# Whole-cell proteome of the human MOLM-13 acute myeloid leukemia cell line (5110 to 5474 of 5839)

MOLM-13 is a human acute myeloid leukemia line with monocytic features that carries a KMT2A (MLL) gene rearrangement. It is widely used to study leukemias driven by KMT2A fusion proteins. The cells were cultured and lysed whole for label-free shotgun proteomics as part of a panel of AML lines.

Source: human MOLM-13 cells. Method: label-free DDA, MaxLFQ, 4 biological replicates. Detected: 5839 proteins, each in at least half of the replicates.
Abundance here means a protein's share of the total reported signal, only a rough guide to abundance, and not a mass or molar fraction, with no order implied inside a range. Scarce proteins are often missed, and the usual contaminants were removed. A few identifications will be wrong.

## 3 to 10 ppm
- ABRAXAS1 – BRCA1-A complex subunit Abraxas 1 [Q6UWZ7]
- ACTMAP – Actin maturation protease [Q5BKX5]
- ADAM9 – Disintegrin and metalloproteinase domain-containing protein 9 [Q13443]
- ADCK5 – Uncharacterized aarF domain-containing protein kinase 5 [Q3MIX3]
- ADPRH – ADP-ribosylhydrolase ARH1 [P54922]
- AGTPBP1 – Cytosolic carboxypeptidase 1 [Q9UPW5]
- AHR – Aryl hydrocarbon receptor [P35869]
- AIDA – Axin interactor, dorsalization-associated protein [Q96BJ3]
- ALDH3B1 – Aldehyde dehydrogenase family 3 member B1 [P43353]
- ALG3 – Dol-P-Man:Man(5)GlcNAc(2)-PP-Dol alpha-1,3-mannosyltransferase [Q92685]
- ALKBH3 – Alpha-ketoglutarate-dependent dioxygenase alkB homolog 3 [Q96Q83]
- ALKBH4 – Alpha-ketoglutarate-dependent dioxygenase alkB homolog 4 [Q9NXW9]
- ALKBH8 – tRNA (carboxymethyluridine(34)-5-O)-methyltransferase ALKBH8 [Q96BT7]
- AMPD3 – AMP deaminase 3 [Q01432]
- AP1S2 – AP-1 complex subunit sigma-2 [P56377]
- AP5Z1 – AP-5 complex subunit zeta-1 [O43299]
- APOBEC3B – DNA dC->dU-editing enzyme APOBEC-3B [Q9UH17]
- APP – Amyloid-beta precursor protein [P05067]
- ARB2A – Cotranscriptional regulator ARB2A [Q8WUF8]
- ARK2N – Protein ARK2N [Q96B23]
- ARL11 – ADP-ribosylation factor-like protein 11 [Q969Q4]
- ARL2 – ADP-ribosylation factor-like protein 2 [P36404]
- ARL2BP – ADP-ribosylation factor-like protein 2-binding protein [Q9Y2Y0]
- ASPM – Abnormal spindle-like microcephaly-associated protein [Q8IZT6]
- ATF7 – Cyclic AMP-dependent transcription factor ATF-7 [P17544]
- ATG13 – Autophagy-related protein 13 [O75143]
- ATG9A – Autophagy-related protein 9A [Q7Z3C6]
- ATP11C – Phospholipid-transporting ATPase IG [Q8NB49]
- ATP13A3 – Polyamine-transporting ATPase 13A3 [Q9H7F0]
- AUH – Methylglutaconyl-CoA hydratase, mitochondrial [Q13825]
- B4GALT1 – Beta-1,4-galactosyltransferase 1 [P15291]
- BCL7C – B-cell CLL/lymphoma 7 protein family member C [Q8WUZ0]
- BOLA1 – BolA-like protein 1 [Q9Y3E2]
- BRD9 – Bromodomain-containing protein 9 [Q9H8M2]
- BRMS1 – Breast cancer metastasis-suppressor 1 [Q9HCU9]
- C15orf39 – Uncharacterized protein C15orf39 [Q6ZRI6]
- C15orf40 – UPF0235 protein C15orf40 [Q8WUR7]
- C1orf174 – UPF0688 protein C1orf174 [Q8IYL3]
- C5orf22 – UPF0489 protein C5orf22 [Q49AR2]
- CA13 – Carbonic anhydrase 13 [Q8N1Q1]
- CARD6 – Caspase recruitment domain-containing protein 6 [Q9BX69]
- CARNMT1 – Carnosine N-methyltransferase [Q8N4J0]
- CASP10 – Caspase-10 [Q92851]
- CAVIN2 – Caveolae-associated protein 2 [O95810]
- CBR4 – 3-oxoacyl-[acyl-carrier-protein] reductase [Q8N4T8]
- CCDC117 – Coiled-coil domain-containing protein 117 [Q8IWD4]
- CCDC50 – Coiled-coil domain-containing protein 50 [Q8IVM0]
- CCDC61 – Centrosomal protein CCDC61 [Q9Y6R9]
- CCNL2 – Cyclin-L2 [Q96S94]
- CCPG1 – Cell cycle progression protein 1 [Q9ULG6]
- CD300LF – CMRF35-like molecule 1 [Q8TDQ1]
- CD93 – Complement component C1q receptor [Q9NPY3]
- CDC20 – Cell division cycle protein 20 homolog [Q12834]
- CDC42EP3 – Cdc42 effector protein 3 [Q9UKI2]
- CDKN1B – Cyclin-dependent kinase inhibitor 1B [P46527]
- CEBPG – CCAAT/enhancer-binding protein gamma [P53567]
- CENPM – Centromere protein M [Q9NSP4]
- CEP135 – Centrosomal protein of 135 kDa [Q66GS9]
- CHAC2 – Glutathione-specific gamma-glutamylcyclotransferase 2 [Q8WUX2]
- CHCHD1 – Small ribosomal subunit protein mS37 [Q96BP2]
- CHEK1 – Serine/threonine-protein kinase Chk1 [O14757]
- CHST11 – Carbohydrate sulfotransferase 11 [Q9NPF2]
- CKS2 – Cyclin-dependent kinases regulatory subunit 2 [P33552]
- CLASRP – CLK4-associating serine/arginine rich protein [Q8N2M8]
- CLK1 – Dual specificity protein kinase CLK1 [P49759]
- CLMN – Calmin [Q96JQ2]
- CMC2 – COX assembly mitochondrial protein 2 homolog [Q9NRP2]
- CNPY4 – Protein canopy homolog 4 [Q8N129]
- COG8 – Conserved oligomeric Golgi complex subunit 8 [Q96MW5]
- COX19 – Cytochrome c oxidase assembly protein COX19 [Q49B96]
- CRBN – Protein cereblon [Q96SW2]
- CRCP – DNA-directed RNA polymerase III subunit RPC9 [O75575]
- CSF2RA – Granulocyte-macrophage colony-stimulating factor receptor subunit alpha [P15509]
- CTNND1 – Catenin delta-1 [O60716]
- CYLD – Ubiquitin carboxyl-terminal hydrolase CYLD [Q9NQC7]
- CYP1B1 – Cytochrome P450 1B1 [Q16678]
- DAG1 – Dystroglycan 1 [Q14118]
- DCAF11 – DDB1- and CUL4-associated factor 11 [Q8TEB1]
- DDX60L – Probable ATP-dependent RNA helicase DDX60-like [Q5H9U9]
- DEPTOR – DEP domain-containing mTOR-interacting protein [Q8TB45]
- DHRS1 – Dehydrogenase/reductase SDR family member 1 [Q96LJ7]
- DHX40 – Probable ATP-dependent RNA helicase DHX40 [Q8IX18]
- DMXL2 – DmX-like protein 2 [Q8TDJ6]
- DOCK7 – Dedicator of cytokinesis protein 7 [Q96N67]
- DOLPP1 – Dolichyldiphosphatase 1 [Q86YN1]
- DPH6 – Diphthine--ammonia ligase [Q7L8W6]
- DST – Dystonin [Q03001]
- DUS2 – tRNA-dihydrouridine(20) synthase [NAD(P)+]-like [Q9NX74]
- ECM1 – Extracellular matrix protein 1 [Q16610]
- ENG – Endoglin [P17813]
- ENOSF1 – Mitochondrial enolase superfamily member 1 [Q7L5Y1]
- ERICH1 – Glutamate-rich protein 1 [Q86X53]
- ESS2 – Splicing factor ESS-2 homolog [Q96DF8]
- EXTL2 – Exostosin-like 2 [Q9UBQ6]
- EYA3 – Protein phosphatase EYA3 [Q99504]
- FAAP100 – Fanconi anemia core complex-associated protein 100 [Q0VG06]
- FAM111A – Serine protease FAM111A [Q96PZ2]
- FAR2 – Fatty acyl-CoA reductase 2 [Q96K12]
- FAS – Tumor necrosis factor receptor superfamily member 6 [P25445]
- FBXL12 – F-box/LRR-repeat protein 12 [Q9NXK8]
- FBXL18 – F-box/LRR-repeat protein 18 [Q96ME1]
- FBXL6 – F-box/LRR-repeat protein 6 [Q8N531]
- FBXO4 – F-box only protein 4 [Q9UKT5]
- FBXO45 – F-box/SPRY domain-containing protein 1 [P0C2W1]
- FCSK – L-fucose kinase [Q8N0W3]
- FERMT1 – Fermitin family homolog 1 [Q9BQL6]
- FLCN – Folliculin [Q8NFG4]
- FOXP4 – Forkhead box protein P4 [Q8IVH2]
- FPGS – Folylpolyglutamate synthase, mitochondrial [Q05932]
- GAB2 – GRB2-associated-binding protein 2 [Q9UQC2]
- GCAT – 2-amino-3-ketobutyrate coenzyme A ligase, mitochondrial [O75600]
- GCH1 – GTP cyclohydrolase 1 [P30793]
- GFER – FAD-linked sulfhydryl oxidase ALR [P55789]
- GIPC3 – PDZ domain-containing protein GIPC3 [Q8TF64]
- GLTP – Glycolipid transfer protein [Q9NZD2]
- GNB1L – Guanine nucleotide-binding protein subunit beta-like protein 1 [Q9BYB4]
- GOSR2 – Golgi SNAP receptor complex member 2 [O14653]
- GRB10 – Growth factor receptor-bound protein 10 [Q13322]
- GTPBP6 – Putative GTP-binding protein 6 [O43824]
- HAUS3 – HAUS augmin-like complex subunit 3 [Q68CZ6]
- HDAC10 – Polyamine deacetylase HDAC10 [Q969S8]
- HECTD4 – Probable E3 ubiquitin-protein ligase HECTD4 [Q9Y4D8]
- HIGD1A – HIG1 domain family member 1A, mitochondrial [Q9Y241]
- HMGCR – 3-hydroxy-3-methylglutaryl-coenzyme A reductase [P04035]
- HOMER1 – Homer protein homolog 1 [Q86YM7]
- HPSE – Heparanase [Q9Y251]
- HSDL1 – Inactive hydroxysteroid dehydrogenase-like protein 1 [Q3SXM5]
- HSP90AB4P – Putative heat shock protein HSP 90-beta 4 [Q58FF6]
- HUS1 – Checkpoint protein HUS1 [O60921]
- ICAM2 – Intercellular adhesion molecule 2 [P13598]
- ICMT – Protein-S-isoprenylcysteine O-methyltransferase [O60725]
- IFIT1 – Antiviral innate immune response effector IFIT1 [P09914]
- IFT122 – Intraflagellar transport protein 122 homolog [Q9HBG6]
- IGFLR1 – IGF-like family receptor 1 [Q9H665]
- ING1 – Inhibitor of growth protein 1 [Q9UK53]
- INTS15 – Integrator complex subunit 15 [Q96N11]
- IPO13 – Importin-13 [O94829]
- IQGAP3 – Ras GTPase-activating-like protein IQGAP3 [Q86VI3]
- IRF9 – Interferon regulatory factor 9 [Q00978]
- ITGA6 – Integrin alpha-6 [P23229]
- ITGA7 – Integrin alpha-7 [Q13683]
- JAK2 – Tyrosine-protein kinase JAK2 [O60674]
- KANSL3 – KAT8 regulatory NSL complex subunit 3 [Q9P2N6]
- KLF13 – Krueppel-like factor 13 [Q9Y2Y9]
- KLF16 – Krueppel-like factor 16 [Q9BXK1]
- KRTCAP2 – Dolichyl-diphosphooligosaccharide--protein glycosyltransferase subunit KCP2 [Q8N6L1]
- KYAT1 – Kynurenine--oxoglutarate transaminase 1 [Q16773]
- L3MBTL3 – Lethal(3)malignant brain tumor-like protein 3 [Q96JM7]
- LAMTOR4 – Ragulator complex protein LAMTOR4 [Q0VGL1]
- LCMT2 – tRNA wybutosine-synthesizing protein 4 [O60294]
- LENG1 – Leukocyte receptor cluster member 1 [Q96BZ8]
- LETMD1 – LETM1 domain-containing protein 1 [Q6P1Q0]
- LHPP – Phospholysine phosphohistidine inorganic pyrophosphate phosphatase [Q9H008]
- LMO7 – LIM domain only protein 7 [Q8WWI1]
- LOXL3 – Lysyl oxidase homolog 3 [P58215]
- LRRC14 – Leucine-rich repeat-containing protein 14 [Q15048]
- LRRC58 – Leucine-rich repeat-containing protein 58 [Q96CX6]
- LSM5 – U6 snRNA-associated Sm-like protein LSm5 [Q9Y4Y9]
- LYRM4 – LYR motif-containing protein 4 [Q9HD34]
- MACROD1 – ADP-ribose glycohydrolase MACROD1 [Q9BQ69]
- MAD2L1BP – MAD2L1-binding protein [Q15013]
- MAPK9 – Mitogen-activated protein kinase 9 [P45984]
- MAST3 – Microtubule-associated serine/threonine-protein kinase 3 [O60307]
- MBIP – MAP3K12-binding inhibitory protein 1 [Q9NS73]
- MCRIP2 – MAPK regulated corepressor interacting protein 2 [Q9BUT9]
- MCRS1 – Microspherule protein 1 [Q96EZ8]
- ME1 – NADP-dependent malic enzyme [P48163]
- MEAK7 – MTOR-associated protein MEAK7 [Q6P9B6]
- MED10 – Mediator of RNA polymerase II transcription subunit 10 [Q9BTT4]
- MED13L – Mediator of RNA polymerase II transcription subunit 13-like [Q71F56]
- MED19 – Mediator of RNA polymerase II transcription subunit 19 [A0JLT2]
- MED22 – Mediator of RNA polymerase II transcription subunit 22 [Q15528]
- MED30 – Mediator of RNA polymerase II transcription subunit 30 [Q96HR3]
- MED9 – Mediator of RNA polymerase II transcription subunit 9 [Q9NWA0]
- MGA – MAX gene-associated protein [Q8IWI9]
- MGMT – Methylated-DNA--protein-cysteine methyltransferase [P16455]
- MIB1 – E3 ubiquitin-protein ligase MIB1 [Q86YT6]
- MICAL3 – [F-actin]-monooxygenase MICAL3 [Q7RTP6]
- MICALL1 – MICAL-like protein 1 [Q8N3F8]
- MIEF1 – Mitochondrial dynamics protein MIEF1 [Q9NQG6]
- MLF2 – Myeloid leukemia factor 2 [Q15773]
- MLLT10 – Protein AF-10 [P55197]
- MMAA – Methylmalonic aciduria type A protein, mitochondrial [Q8IVH4]
- MMS22L – Protein MMS22-like [Q6ZRQ5]
- MNT – Max-binding protein MNT [Q99583]
- MOB2 – MOB kinase activator 2 [Q70IA6]
- MON1B – Vacuolar fusion protein MON1 homolog B [Q7L1V2]
- MRFAP1 – MORF4 family-associated protein 1 [Q9Y605]
- MRM2 – rRNA methyltransferase 2, mitochondrial [Q9UI43]
- MRPL35 – Large ribosomal subunit protein bL35m [Q9NZE8]
- MRPL51 – Large ribosomal subunit protein mL51 [Q4U2R6]
- MRS2 – Magnesium transporter MRS2 homolog, mitochondrial [Q9HD23]
- MRTFA – Myocardin-related transcription factor A [Q969V6]
- MSL2 – E3 ubiquitin-protein ligase MSL2 [Q9HCI7]
- MTFR2 – Mitochondrial fission regulator 2 [Q6P444]
- MTG1 – Mitochondrial ribosome-associated GTPase 1 [Q9BT17]
- MVB12A – Multivesicular body subunit 12A [Q96EY5]
- NAA30 – N-alpha-acetyltransferase 30 [Q147X3]
- NAGLU – Alpha-N-acetylglucosaminidase [P54802]
- NAGPA – N-acetylglucosamine-1-phosphodiester alpha-N-acetylglucosaminidase [Q9UK23]
- NAIP – Baculoviral IAP repeat-containing protein 1 [Q13075]
- NANP – N-acylneuraminate-9-phosphatase [Q8TBE9]
- NEK3 – Serine/threonine-protein kinase Nek3 [P51956]
- NEK6 – Serine/threonine-protein kinase Nek6 [Q9HC98]
- NF2 – Merlin [P35240]
- NFATC2IP – NFATC2-interacting protein [Q8NCF5]
- NFYA – Nuclear transcription factor Y subunit alpha [P23511]
- NME3 – Nucleoside diphosphate kinase 3 [Q13232]
- NOTCH2 – Neurogenic locus notch homolog protein 2 [Q04721]
- NPEPL1 – Probable aminopeptidase NPEPL1 [Q8NDH3]
- NT5C3A – Cytosolic 5'-nucleotidase 3A [Q9H0P0]
- NUDT18 – 8-oxo-dGDP phosphatase NUDT18 [Q6ZVK8]
- OMA1 – Metalloendopeptidase OMA1, mitochondrial [Q96E52]
- ORMDL1 – ORM1-like protein 1 [Q9P0S3]
- PBX3 – Pre-B-cell leukemia transcription factor 3 [P40426]
- PCYOX1L – Prenylcysteine oxidase 1-like [Q8NBM8]
- PDZD11 – PDZ domain-containing protein 11 [Q5EBL8]
- PFKFB3 – 6-phosphofructo-2-kinase/fructose-2,6-bisphosphatase 3 [Q16875]
- PHACTR3 – Phosphatase and actin regulator 3 [Q96KR7]
- PHC3 – Polyhomeotic-like protein 3 [Q8NDX5]
- PHF21A – PHD finger protein 21A [Q96BD5]
- PHF23 – PHD finger protein 23 [Q9BUL5]
- PIAS4 – E3 SUMO-protein ligase PIAS4 [Q8N2W9]
- PIBF1 – Progesterone-induced-blocking factor 1 [Q8WXW3]
- PLCG1 – 1-phosphatidylinositol 4,5-bisphosphate phosphodiesterase gamma-1 [P19174]
- PLCL2 – Inactive phospholipase C-like protein 2 [Q9UPR0]
- PLSCR1 – Phospholipid scramblase 1 [O15162]
- PMS1 – PMS1 protein homolog 1 [P54277]
- PNPLA2 – Patatin-like phospholipase domain-containing protein 2 [Q96AD5]
- POGK – Pogo transposable element with KRAB domain [Q9P215]
- POLE – DNA polymerase epsilon catalytic subunit A [Q07864]
- PPCDC – Phosphopantothenoylcysteine decarboxylase [Q96CD2]
- PPP1R12C – Protein phosphatase 1 regulatory subunit 12C [Q9BZL4]
- PPP3CC – Serine/threonine-protein phosphatase 2B catalytic subunit gamma isoform [P48454]
- PRUNE1 – Exopolyphosphatase PRUNE1 [Q86TP1]
- PTGFRN – Prostaglandin F2 receptor negative regulator [Q9P2B2]
- PTGR1 – Prostaglandin reductase 1 [Q14914]
- PTTG1IP – Pituitary tumor-transforming gene 1 protein-interacting protein [P53801]
- PUS10 – tRNA pseudouridine synthase Pus10 [Q3MIT2]
- PUS7L – Pseudouridylate synthase PUS7L [Q9H0K6]
- PVR – Poliovirus receptor [P15151]
- PXN – Paxillin [P49023]
- R3HCC1 – R3H and coiled-coil domain-containing protein 1 [Q9Y3T6]
- RAB20 – Ras-related protein Rab-20 [Q9NX57]
- RAB22A – Ras-related protein Rab-22A [Q9UL26]
- RAB2B – Ras-related protein Rab-2B [Q8WUD1]
- RAB43 – Ras-related protein Rab-43 [Q86YS6]
- RABL2B/RABL2A – Rab-like protein 2B [Q9UNT1]
- RAD1 – Cell cycle checkpoint protein RAD1 [O60671]
- RAD54L2 – Helicase ARIP4 [Q9Y4B4]
- RANBP6 – Ran-binding protein 6 [O60518]
- RBM47 – RNA-binding protein 47 [A0AV96]
- RBM4B – RNA-binding protein 4B [Q9BQ04]
- RBMX2 – RNA-binding motif protein, X-linked 2 [Q9Y388]
- RBMXL1 – RNA binding motif protein, X-linked-like-1 [Q96E39]
- RELB – Transcription factor RelB [Q01201]
- RFLNB – Refilin-B [Q8N5W9]
- RHEX – Regulator of hemoglobinization and erythroid cell expansion protein [Q6ZWK4]
- RIPK3 – Receptor-interacting serine/threonine-protein kinase 3 [Q9Y572]
- RNF220 – E3 ubiquitin-protein ligase RNF220 [Q5VTB9]
- RNF5 – E3 ubiquitin-protein ligase RNF5 [Q99942]
- RPP25 – Ribonuclease P protein subunit p25 [Q9BUL9]
- RPUSD3 – Mitochondrial mRNA pseudouridine synthase RPUSD3 [Q6P087]
- RWDD4 – RWD domain-containing protein 4 [Q6NW29]
- SDR39U1 – Epimerase family protein SDR39U1 [Q9NRG7]
- SEC14L1 – SEC14-like protein 1 [Q92503]
- SELENOH – Selenoprotein H [Q8IZQ5]
- SELENOT – Thioredoxin reductase-like selenoprotein T [P62341]
- SEPSECS – O-phosphoseryl-tRNA(Sec) selenium transferase [Q9HD40]
- SHARPIN – Sharpin [Q9H0F6]
- SIGLEC7 – Sialic acid-binding Ig-like lectin 7 [Q9Y286]
- SIKE1 – Suppressor of IKBKE 1 [Q9BRV8]
- SIN3B – Paired amphipathic helix protein Sin3b [O75182]
- SIRT1 – NAD-dependent protein deacetylase sirtuin-1 [Q96EB6]
- SKA1 – SKA complex subunit 1 [Q96BD8]
- SLC19A1 – Reduced folate transporter [P41440]
- SLC20A2 – Sodium-dependent phosphate transporter 2 [Q08357]
- SLC25A4 – ADP/ATP translocase 1 [P12235]
- SLC25A46 – Mitochondrial outer membrane protein SLC25A46 [Q96AG3]
- SLC26A2 – Sulfate transporter [P50443]
- SLC27A1 – Long-chain fatty acid transport protein 1 [Q6PCB7]
- SLC2A5 – Solute carrier family 2, facilitated glucose transporter member 5 [P22732]
- SLC30A1 – Proton-coupled zinc antiporter SLC30A1 [Q9Y6M5]
- SLC30A6 – Zinc transporter 6 [Q6NXT4]
- SLC35E1 – Solute carrier family 35 member E1 [Q96K37]
- SLC39A8 – Metal cation symporter ZIP8 [Q9C0K1]
- SLFN13 – Schlafen family member 13 [Q68D06]
- SMDT1 – Essential MCU regulator, mitochondrial [Q9H4I9]
- SMIM15 – Small integral membrane protein 15 [Q7Z3B0]
- SNX20 – Sorting nexin-20 [Q7Z614]
- SOWAHD – Ankyrin repeat domain-containing protein SOWAHD [A6NJG2]
- SPG11 – Spatacsin [Q96JI7]
- SPINDOC – Spindlin interactor and repressor of chromatin-binding protein [Q9BUA3]
- SPINT1 – Kunitz-type protease inhibitor 1 [O43278]
- SPTB – Spectrin beta chain, erythrocytic [P11277]
- SRXN1 – Sulfiredoxin-1 [Q9BYN0]
- SSH3 – Protein phosphatase Slingshot homolog 3 [Q8TE77]
- ST3GAL1 – CMP-N-acetylneuraminate-beta-galactosamide-alpha-2,3-sialyltransferase 1 [Q11201]
- ST7 – Suppressor of tumorigenicity 7 protein [Q9NRC1]
- STAR – Steroidogenic acute regulatory protein, mitochondrial [P49675]
- STARD3NL – STARD3 N-terminal-like protein [O95772]
- STX17 – Syntaxin-17 [P56962]
- SYNJ2BP – Synaptojanin-2-binding protein [P57105]
- TADA3 – Transcriptional adapter 3 [O75528]
- TAF12 – Transcription initiation factor TFIID subunit 12 [Q16514]
- TAX1BP1 – Tax1-binding protein 1 [Q86VP1]
- TBC1D22B – TBC1 domain family member 22B [Q9NU19]
- TCF12 – Transcription factor 12 [Q99081]
- TEC – Tyrosine-protein kinase Tec [P42680]
- TFAP4 – Transcription factor AP-4 [Q01664]
- TFDP1 – Transcription factor Dp-1 [Q14186]
- TFEB – Transcription factor EB [P19484]
- TFPT – TCF3 fusion partner [P0C1Z6]
- TGFBR1 – TGF-beta receptor type-1 [P36897]
- TGFBRAP1 – Transforming growth factor-beta receptor-associated protein 1 [Q8WUH2]
- TLR9 – Toll-like receptor 9 [Q9NR96]
- TMEM106B – Transmembrane protein 106B [Q9NUM4]
- TMEM120A – Transmembrane protein 120A [Q9BXJ8]
- TMEM131 – Transmembrane protein 131 [Q92545]
- TMEM179B – Transmembrane protein 179B [Q7Z7N9]
- TMEM201 – Transmembrane protein 201 [Q5SNT2]
- TMEM259 – Membralin [Q4ZIN3]
- TMEM87B – Transmembrane protein 87B [Q96K49]
- TNIP1 – TNFAIP3-interacting protein 1 [Q15025]
- TOP3B – DNA topoisomerase 3-beta-1 [O95985]
- TOR2A – Torsin-2A [Q5JU69]
- TPD52 – Tumor protein D52 [P55327]
- TRIM32 – E3 ubiquitin-protein ligase TRIM32 [Q13049]
- TRIT1 – tRNA dimethylallyltransferase [Q9H3H1]
- TRMT10A – tRNA methyltransferase 10 homolog A [Q8TBZ6]
- TRMU – Mitochondrial tRNA-specific 2-thiouridylase 1 [O75648]
- TSEN34 – tRNA-splicing endonuclease subunit Sen34 [Q9BSV6]
- TSEN54 – tRNA-splicing endonuclease subunit Sen54 [Q7Z6J9]
- TTC28 – Tetratricopeptide repeat protein 28 [Q96AY4]
- TTC33 – Tetratricopeptide repeat protein 33 [Q6PID6]
- TUBGCP6 – Gamma-tubulin complex component 6 [Q96RT7]
- UBAP1 – Ubiquitin-associated protein 1 [Q9NZ09]
- UBIAD1 – UbiA prenyltransferase domain-containing protein 1 [Q9Y5Z9]
- UCKL1 – Uridine-cytidine kinase-like 1 [Q9NWZ5]
- ULK3 – Serine/threonine-protein kinase ULK3 [Q6PHR2]
- UQCC6 – Ubiquinol-cytochrome c reductase complex assembly factor 6 [Q69YU5]
- USF2 – Upstream stimulatory factor 2 [Q15853]
- UXS1 – UDP-glucuronic acid decarboxylase 1 [Q8NBZ7]
- VLDLR – Very low-density lipoprotein receptor [P98155]
- VMA22 – Vacuolar ATPase assembly protein VMA22 [Q96NT0]
- VSIR – V-type immunoglobulin domain-containing suppressor of T-cell activation [Q9H7M9]
- WASF1 – Actin-binding protein WASF1 [Q92558]
- WDFY2 – WD repeat and FYVE domain-containing protein 2 [Q96P53]
- WDR62 – WD repeat-containing protein 62 [O43379]
- WDR7 – WD repeat-containing protein 7 [Q9Y4E6]
- WDTC1 – WD and tetratricopeptide repeats protein 1 [Q8N5D0]
- YBEY – Endoribonuclease YbeY [P58557]
- YPEL5 – Protein yippee-like 5 [P62699]
- YRDC – Threonylcarbamoyl-AMP synthase [Q86U90]
- ZBTB8OS – Protein archease [Q8IWT0]
- ZDHHC13 – Palmitoyltransferase ZDHHC13 [Q8IUH4]
- ZDHHC20 – Palmitoyltransferase ZDHHC20 [Q5W0Z9]
- ZFC3H1 – Zinc finger C3H1 domain-containing protein [O60293]
- ZFTRAF1 – Zinc finger TRAF-type-containing protein 1 [P0DTL6]
- ZFYVE1 – Zinc finger FYVE domain-containing protein 1 [Q9HBF4]
- ZFYVE19 – Abscission/NoCut checkpoint regulator [Q96K21]
- ZKSCAN8 – Zinc finger protein with KRAB and SCAN domains 8 [Q15776]
- ZMYND11 – Zinc finger MYND domain-containing protein 11 [Q15326]
- ZNF644 – Zinc finger protein 644 [Q9H582]
- ZNRD2 – Protein ZNRD2 [O60232]